Glutaredoxin-C5 chloroplastic (ZEAMMB73_Zm00001d031856) in Zea mays

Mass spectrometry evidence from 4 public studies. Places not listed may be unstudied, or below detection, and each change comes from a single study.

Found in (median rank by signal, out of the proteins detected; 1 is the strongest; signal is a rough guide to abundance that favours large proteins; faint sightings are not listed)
- leaf (Zea mays with Bipolaris maydis) — no. 240 of 680 (1 study)
- leaf — no. 630 of 1600 (2 studies, 270 to 980)

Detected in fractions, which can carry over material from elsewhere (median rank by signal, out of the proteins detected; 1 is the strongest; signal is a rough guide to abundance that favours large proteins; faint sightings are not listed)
- leaf, depleted of abundant proteins — no. 470 of 2100 (1 study)

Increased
- leaves of popcorn maize seedlings of the osmotic-tolerant inbred line 1824-2; PEG osmotic stress vs control in tolerant line: 1.8-fold (n=3)

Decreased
- leaves of drought-sensitive popcorn inbred line L61 (Zea mays var. everta); water stress vs well-watered: 1.7-fold (n=3)